Conditioned-medium proteins of mock-infected mixed primary cortical cultures from neonatal mouse (rows 1–190 of 2481)

Mixed neuron–glia cultures from the neocortex of newborn C57BL/6J mice were mock-treated and kept for 20 hours in serum-free medium. The medium was then filtered to remove cell debris and concentrated to collect secreted proteins and vesicles. The proteins were measured by gel-based, label-free mass spectrometry. This is the uninfected reference for the proteins that infected brain cells release.

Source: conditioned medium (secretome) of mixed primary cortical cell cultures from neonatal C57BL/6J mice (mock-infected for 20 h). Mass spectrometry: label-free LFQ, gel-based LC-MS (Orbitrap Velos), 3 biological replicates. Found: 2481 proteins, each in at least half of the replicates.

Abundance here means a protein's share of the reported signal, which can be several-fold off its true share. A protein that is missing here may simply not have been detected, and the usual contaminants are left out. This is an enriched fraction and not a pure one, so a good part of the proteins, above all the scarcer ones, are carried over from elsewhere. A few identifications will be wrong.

  Actb Actin, cytoplasmic 1 | 2.6%, known location: cytoplasm and cytoskeleton
  Ywhaz 14-3-3 protein zeta/delta | 2.4%, known location: cytoplasm and melanosome
  Cst3 Cystatin-C | 2.2%, known location: secreted
  Apoe Apolipoprotein E | 2.1%, known location: secreted and extracellular space
  Ckb Creatine kinase B-type | 2%, known location: cytoplasm and cytosol
  C3 Complement C3 | 2%, known location: secreted and cell surface
  Hsp90ab1 Heat shock protein HSP 90-beta | 1.9%, known location: cytoplasm and melanosome
  Ywhae 14-3-3 protein epsilon | 1.7%, known location: nucleus and cytoplasm
  H2bc4/H2bc9/H2bc18/… Histone H2B type 1-C/E/G | 1.7%, known location: nucleus and chromosome
  Ppia Peptidyl-prolyl cis-trans isomerase A | 1.6%, known location: cytoplasm and secreted
  H4c1 Histone H4 | 1.5%, known location: nucleus and chromosome
  Prdx2 Peroxiredoxin-2 | 1.2%, known location: cytoplasm
  Tuba1a/Tuba3a Tubulin alpha-1A chain | 1.1%, known location: cytoplasm and cytoskeleton
  Rps27a Ubiquitin-ribosomal protein eS31 fusion protein | 1.1%, known location: cytoplasm and nucleus
  Lcn2 Neutrophil gelatinase-associated lipocalin | 0.97%, known location: secreted and cytoplasmic granule lumen
  Vcp Transitional endoplasmic reticulum ATPase | 0.91%, known location: cytoplasm and cytosol
  Vim Vimentin | 0.89%, known location: cytoplasm and cytoskeleton
  Hist2h2aa1/H2ac20 Histone H2A type 2-A | 0.85%, known location: nucleus and chromosome
  Ywhag 14-3-3 protein gamma | 0.84%, known location: cytoplasm and cytosol
  Eno1 Alpha-enolase | 0.84%, known location: cytoplasm and cell membrane
  Fabp7 Fatty acid-binding protein, brain | 0.84%, known location: cytoplasm
  Gfap Glial fibrillary acidic protein | 0.74%, known location: cytoplasm
  Clu Clusterin | 0.73%, known location: secreted and nucleus
  Sparcl1 SPARC-like protein 1 | 0.72%, known location: secreted and extracellular space
  H3c2 Histone H3.2 | 0.71%, known location: nucleus and chromosome
  Gstm1 Glutathione S-transferase Mu 1 | 0.71%, known location: cytoplasm
  Cpe Carboxypeptidase E | 0.68%, known location: cytoplasmic vesicle and secretory vesicle
  Prdx6 Peroxiredoxin-6 | 0.65%, known location: cytoplasm and lysosome
  Cfl1 Cofilin-1 | 0.65%, known location: nucleus and cytoplasm
  Lmnb1 Lamin-B1 | 0.61%, known location: nucleus
  Hspa8 Heat shock cognate 71 kDa protein | 0.61%, known location: cytoplasm and melanosome
  Prdx1 Peroxiredoxin-1 | 0.58%, known location: cytoplasm
  Gdi2 Rab GDP dissociation inhibitor beta | 0.58%, known location: cytoplasm and membrane
  Sparc SPARC | 0.57%, known location: secreted and extracellular space
  Nme2 Nucleoside diphosphate kinase B | 0.56%, known location: cytoplasm and cell projection
  Eef2 Elongation factor 2 | 0.54%, known location: cytoplasm and nucleus
  Dpysl2 Dihydropyrimidinase-related protein 2 | 0.54%, known location: cytoplasm and cytosol
  Aldoc Fructose-bisphosphate aldolase C | 0.52%
  Hsp90aa1 Heat shock protein HSP 90-alpha | 0.51%, known location: nucleus and cytoplasm
  Aldoa Fructose-bisphosphate aldolase A | 0.49%, known location: cytoplasm and myofibril
  Stmn1 Stathmin | 0.48%, known location: cytoplasm and cytoskeleton
  Arhgdia Rho GDP-dissociation inhibitor 1 | 0.46%, known location: cytoplasm
  Sptan1 Spectrin alpha chain, non-erythrocytic 1 | 0.44%, known location: cytoplasm and cytoskeleton
  Pebp1 Phosphatidylethanolamine-binding protein 1 | 0.44%, known location: cytoplasm
  Ldhb L-lactate dehydrogenase B chain | 0.44%, known location: cytoplasm and mitochondrion
  Dpysl3 Dihydropyrimidinase-related protein 3 | 0.43%, known location: cytoplasm and cell projection
  Mdh2 Malate dehydrogenase, mitochondrial | 0.43%, known location: mitochondrion
  Hnrnpa2b1 Heterogeneous nuclear ribonucleoproteins A2/B1 | 0.42%, known location: nucleus and nucleoplasm
  Map1b Microtubule-associated protein 1B | 0.41%, known location: cytoplasm and cytoskeleton
  Tubb4b Tubulin beta-4B chain | 0.41%, known location: cytoplasm and cytoskeleton
  Pkm Pyruvate kinase PKM | 0.41%, known location: cytoplasm and nucleus
  Ldha L-lactate dehydrogenase A chain | 0.4%, known location: cytoplasm
  Tkt Transketolase | 0.39%
  Cltc Clathrin heavy chain 1 | 0.38%, known location: cytoplasmic vesicle membrane and membrane
  Timp2 Metalloproteinase inhibitor 2 | 0.38%, known location: secreted
  Mdh1 Malate dehydrogenase, cytoplasmic | 0.37%, known location: cytoplasm and cytosol
  Pgam1 Phosphoglycerate mutase 1 | 0.35%
  Serpine2 Glia-derived nexin | 0.35%, known location: secreted and extracellular space
  Hmgb1 High mobility group protein B1 | 0.34%, known location: nucleus and cytoplasm
  Sod1 Superoxide dismutase [Cu-Zn] | 0.33%, known location: cytoplasm and nucleus
  Igfbp2 Insulin-like growth factor-binding protein 2 | 0.33%, known location: secreted
  Dbi Acyl-CoA-binding protein | 0.31%, known location: endoplasmic reticulum and Golgi
  Tpm3 Tropomyosin alpha-3 chain | 0.31%, known location: cytoplasm and cytoskeleton
  Ncl Nucleolin | 0.31%, known location: nucleus and nucleolus
  Pgk1 Phosphoglycerate kinase 1 | 0.3%, known location: cytoplasm and cytosol
  Psmb5 Proteasome subunit beta type-5 | 0.29%, known location: cytoplasm and nucleus
  Hnrnpa1 Heterogeneous nuclear ribonucleoprotein A1 | 0.28%, known location: nucleus and cytoplasm
  Hspa4 Heat shock 70 kDa protein 4 | 0.28%, known location: cytoplasm
  Msn Moesin | 0.27%, known location: cell membrane and cytoplasm
  Calm1 Calmodulin | 0.27%
  Psma7 Proteasome subunit alpha type-7 | 0.27%, known location: cytoplasm and nucleus
  Gpi Glucose-6-phosphate isomerase | 0.26%, known location: cytoplasm and secreted
  Ywhah 14-3-3 protein eta | 0.25%, known location: cytoplasm
  Psma1 Proteasome subunit alpha type-1 | 0.25%, known location: cytoplasm and nucleus
  Hmgb2 High mobility group protein B2 | 0.24%, known location: nucleus and chromosome
  Fdps Farnesyl pyrophosphate synthase | 0.24%, known location: cytoplasm
  Sptbn1 Spectrin beta chain, non-erythrocytic 1 | 0.24%, known location: cytoplasm and cytoskeleton
  Pla2g7 Platelet-activating factor acetylhydrolase | 0.24%, known location: secreted and extracellular space
  Ywhab 14-3-3 protein beta/alpha | 0.23%, known location: cytoplasm and melanosome
  Got2 Aspartate aminotransferase, mitochondrial | 0.23%, known location: mitochondrion and cell membrane
  Sfn 14-3-3 protein sigma | 0.23%, known location: cytoplasm and nucleus
  Ctsb Cathepsin B | 0.22%, known location: lysosome and melanosome
  Eef1a1 Elongation factor 1-alpha 1 | 0.22%, known location: cytoplasm and nucleus
  Psma6 Proteasome subunit alpha type-6 | 0.22%, known location: cytoplasm and nucleus
  Idh1 Isocitrate dehydrogenase [NADP] cytoplasmic | 0.21%, known location: cytoplasm and cytosol
  Aldh1l1 Cytosolic 10-formyltetrahydrofolate dehydrogenase | 0.21%, known location: cytoplasm and cytosol
  Gdi1 Rab GDP dissociation inhibitor alpha | 0.21%, known location: cytoplasm and Golgi
  Psma2 Proteasome subunit alpha type-2 | 0.21%, known location: cytoplasm and nucleus
  Ppib Peptidyl-prolyl cis-trans isomerase B | 0.21%, known location: endoplasmic reticulum and melanosome
  Pdia3 Protein disulfide-isomerase A3 | 0.21%, known location: endoplasmic reticulum and melanosome
  Psma3 Proteasome subunit alpha type-3 | 0.2%, known location: cytoplasm and nucleus
  Pfn1 Profilin-1 | 0.2%, known location: cytoplasm and cytoskeleton
  Psma4 Proteasome subunit alpha type-4 | 0.2%, known location: cytoplasm and nucleus
  Hspa5 Endoplasmic reticulum chaperone BiP | 0.2%, known location: endoplasmic reticulum and melanosome
  Psmb1 Proteasome subunit beta type-1 | 0.19%, known location: cytoplasm and nucleus
  Npm1 Nucleophosmin | 0.19%, known location: nucleus and nucleolus
  Cse1l Exportin-2 | 0.19%, known location: cytoplasm and nucleus
  Ddah1 N(G),N(G)-dimethylarginine dimethylaminohydrolase 1 | 0.19%
  Fasn Fatty acid synthase | 0.18%, known location: cytoplasm and melanosome
  Ywhaq 14-3-3 protein theta | 0.18%, known location: cytoplasm
  Taldo1 Transaldolase | 0.18%, known location: nucleus and cytoplasm
  Cycs Cytochrome c, somatic | 0.18%, known location: mitochondrion
  H1-2 Histone H1.2 | 0.18%, known location: nucleus and chromosome
  Crmp1 Dihydropyrimidinase-related protein 1 | 0.18%, known location: cytoplasm and cytoskeleton
  Uba1 Ubiquitin-like modifier-activating enzyme 1 | 0.18%, known location: cytoplasm and mitochondrion
  Flna Filamin-A | 0.17%, known location: cytoplasm and cell cortex
  Psma5 Proteasome subunit alpha type-5 | 0.17%, known location: cytoplasm and nucleus
  B2m Beta-2-microglobulin | 0.17%, known location: secreted
  Actbl2 Beta-actin-like protein 2 | 0.17%, known location: cytoplasm and cytoskeleton
  Clstn1 Calsyntenin-1 | 0.17%, known location: postsynaptic cell membrane and endoplasmic reticulum
  Npepps Puromycin-sensitive aminopeptidase | 0.17%, known location: cytoplasm and cytosol
  Hnrnpab Heterogeneous nuclear ribonucleoprotein A/B | 0.16%, known location: nucleus and cytoplasm
  Tubb2b Tubulin beta-2B chain | 0.16%, known location: cytoplasm and cytoskeleton
  Scg3 Secretogranin-3 | 0.16%, known location: cytoplasmic vesicle and secretory vesicle
  Set Protein SET | 0.16%, known location: cytoplasm and cytosol
  Actn4 Alpha-actinin-4 | 0.16%, known location: nucleus and cytoplasm
  Hnrnpk Heterogeneous nuclear ribonucleoprotein K | 0.15%, known location: cytoplasm and nucleus
  Got1 Aspartate aminotransferase, cytoplasmic | 0.15%, known location: cytoplasm
  Park7 Parkinson disease protein 7 homolog | 0.15%, known location: cell membrane and cytoplasm
  Ncam1 Neural cell adhesion molecule 1 | 0.15%, known location: cell membrane
  Hnrnpd Heterogeneous nuclear ribonucleoprotein D0 | 0.15%, known location: nucleus and cytoplasm
  Pfn2 Profilin-2 | 0.15%, known location: cytoplasm and cytoskeleton
  Ptms Parathymosin | 0.15%
  C4b Complement C4-B | 0.14%, known location: secreted and cell surface
  Cdh2 Cadherin-2 | 0.14%, known location: cell membrane and sarcolemma
  Atp5f1b ATP synthase F(1) complex catalytic subunit beta, mitochondrial | 0.14%, known location: mitochondrion
  Dpysl5 Dihydropyrimidinase-related protein 5 | 0.14%, known location: cytoplasm
  Ctsd Cathepsin D | 0.14%, known location: lysosome and melanosome
  Calr Calreticulin | 0.14%, known location: endoplasmic reticulum and cytoplasm
  Igfbp5 Insulin-like growth factor-binding protein 5 | 0.14%, known location: secreted and cytoplasm
  Ube2n Ubiquitin-conjugating enzyme E2 N | 0.14%, known location: nucleus and cytoplasm
  Pygb Glycogen phosphorylase, brain form | 0.13%
  Fstl1 Follistatin-related protein 1 | 0.13%, known location: secreted
  Tsn Translin | 0.13%, known location: cytoplasm and nucleus
  Hsp90b1 Endoplasmin | 0.13%, known location: endoplasmic reticulum and sarcoplasmic reticulum lumen
  Cand1 Cullin-associated NEDD8-dissociated protein 1 | 0.13%, known location: cytoplasm and nucleus
  Ap2b1 AP-2 complex subunit beta | 0.13%, known location: cell membrane and membrane
  Eef1g Elongation factor 1-gamma | 0.13%
  Serpina3n Serine protease inhibitor A3N | 0.12%, known location: secreted
  Psmb3 Proteasome subunit beta type-3 | 0.12%, known location: cytoplasm and nucleus
  Uchl1 Ubiquitin carboxyl-terminal hydrolase isozyme L1 | 0.12%, known location: cytoplasm and endoplasmic reticulum
  Psmb2 Proteasome subunit beta type-2 | 0.12%, known location: cytoplasm and nucleus
  Ybx1 Y-box-binding protein 1 | 0.12%, known location: cytoplasm and nucleus
  Sfpq Splicing factor, proline- and glutamine-rich | 0.12%, known location: nucleus and cytoplasm
  Kpnb1 Importin subunit beta-1 | 0.12%, known location: cytoplasm and nucleus
  Rbmxl1 RNA binding motif protein, X-linked-like-1 | 0.12%, known location: nucleus
  Pdia6 Protein disulfide-isomerase A6 | 0.12%, known location: endoplasmic reticulum and cell membrane
  Gsta4 Glutathione S-transferase A4 | 0.12%, known location: cytoplasm
  Psmb7 Proteasome subunit beta type-7 | 0.12%, known location: cytoplasm and nucleus
  Tpi1 Triosephosphate isomerase | 0.11%, known location: cytoplasm
  H2ac12/Hist1h2af/H2ac25/… Histone H2A type 1-H | 0.11%, known location: nucleus and chromosome
  Tnr Tenascin-R | 0.11%, known location: secreted and extracellular space
  Fabp5 Fatty acid-binding protein 5 | 0.11%, known location: cytoplasm and nucleus
  Psmb6 Proteasome subunit beta type-6 | 0.11%, known location: cytoplasm and nucleus
  Ipo5 Importin-5 | 0.11%, known location: cytoplasm and nucleus
  Cp Ceruloplasmin | 0.11%, known location: secreted
  Gm2a Ganglioside GM2 activator | 0.11%, known location: lysosome
  Hmgb3 High mobility group protein B3 | 0.11%, known location: nucleus and chromosome
  Ptbp2 Polypyrimidine tract-binding protein 2 | 0.11%, known location: nucleus
  App Amyloid-beta precursor protein | 0.11%, known location: cell membrane and membrane
  Txn Thioredoxin | 0.11%, known location: nucleus and cytoplasm
  Mapt Microtubule-associated protein tau | 0.11%, known location: cytoplasm and cytosol
  Wdr1 WD repeat-containing protein 1 | 0.11%, known location: cytoplasm and cytoskeleton
  Arpc2 Actin-related protein 2/3 complex subunit 2 | 0.11%, known location: cytoplasm and cytoskeleton
  Ran GTP-binding nuclear protein Ran | 0.1%, known location: nucleus and cytoplasm
  Chl1 Neural cell adhesion molecule L1-like protein | 0.1%, known location: cell membrane and secreted
  Tmpo Lamina-associated polypeptide 2, isoforms beta/delta/epsilon/gamma | 0.1%, known location: nucleus and chromosome
  Ddb1 DNA damage-binding protein 1 | 0.1%, known location: cytoplasm and nucleus
  Psat1 Phosphoserine aminotransferase | 0.1%
  Ptma Prothymosin alpha | 0.1%, known location: nucleus
  Hdgf Hepatoma-derived growth factor | 0.098%, known location: nucleus and cytoplasm
  Arpc4 Actin-related protein 2/3 complex subunit 4 | 0.098%, known location: cytoplasm and cytoskeleton
  Cbx3 Chromobox protein homolog 3 | 0.097%, known location: nucleus
  Rps3 Small ribosomal subunit protein uS3 | 0.097%, known location: cytoplasm and nucleus
  Acat2 Acetyl-CoA acetyltransferase, cytosolic | 0.096%, known location: cytoplasm and cytosol
  Mapre1 Microtubule-associated protein RP/EB family member 1 | 0.095%, known location: cytoplasm and cytoskeleton
  Gapdh Glyceraldehyde-3-phosphate dehydrogenase | 0.094%, known location: cytoplasm and cytosol
  Pabpc1 Polyadenylate-binding protein 1 | 0.094%, known location: cytoplasm and stress granule
  Tpt1 Translationally-controlled tumor protein | 0.093%, known location: cytoplasm
  Ugp2 UTP--glucose-1-phosphate uridylyltransferase | 0.093%, known location: cytoplasm
  Fscn1 Fascin | 0.093%, known location: cytoplasm and cytosol
  Ppp2r1a Serine/threonine-protein phosphatase 2A 65 kDa regulatory subunit A alpha isoform | 0.092%, known location: cytoplasm and nucleus
  Ilf2 Interleukin enhancer-binding factor 2 | 0.092%, known location: nucleus and nucleolus
  Map2 Microtubule-associated protein 2 | 0.092%, known location: cytoplasm and cytoskeleton
  Ahcy Adenosylhomocysteinase | 0.091%, known location: cytoplasm and melanosome
  Impa1 Inositol monophosphatase 1 | 0.091%, known location: cytoplasm
  Tcp1 T-complex protein 1 subunit alpha | 0.09%, known location: cytoplasm and cytosol
  P4hb Protein disulfide-isomerase | 0.09%, known location: endoplasmic reticulum and melanosome
  Eif4a1 Eukaryotic initiation factor 4A-I | 0.089%, known location: cytoplasm and perinuclear region
  Ftl1 Ferritin light chain 1 | 0.089%, known location: cytoplasm and cytoplasmic vesicle

Classic glial secreted proteins rank high, including cystatin C, apolipoprotein E, complement C3, clusterin, SPARC and SPARC-like 1, and lipocalin 2. Many cytosolic and nuclear proteins are also abundant, among them actin, 14-3-3 proteins and histones. The medium therefore also carries material released from damaged cells or in vesicles, not only classically secreted proteins.